Homo sapiens C20orf27 (UPF0687 protein C20orf27)

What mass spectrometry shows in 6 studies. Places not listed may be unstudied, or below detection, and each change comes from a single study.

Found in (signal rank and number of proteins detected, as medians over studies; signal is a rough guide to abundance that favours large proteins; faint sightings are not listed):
HGEK-16 gingival keratinocytes (Homo sapiens with Aggregatibacter actinomycetemcomitans); no. 1900 of 3300 (1 study)
HGEK-16 gingival keratinocytes (Homo sapiens with Aggregatibacter aphrophilus); no. 1900 of 3300 (1 study)
HGEK-16 gingival keratinocytes (Homo sapiens with Aggregatibacter aphrophilus with Aggregatibacter actinomycetemcomitans); no. 2100 of 3300 (1 study)
HGEK-16 gingival keratinocytes; no. 2000 of 3100 (1 study)
brain microvascular endothelial cells; no. 2500 of 4900 (3 studies, 2400 to 2800)
NALM-6 cells; no. 5500 of 8100 (1 study)

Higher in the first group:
high-abundance-protein-depleted serum from adult humans | COVID-19 patients vs healthy controls | 1.4x (n=7)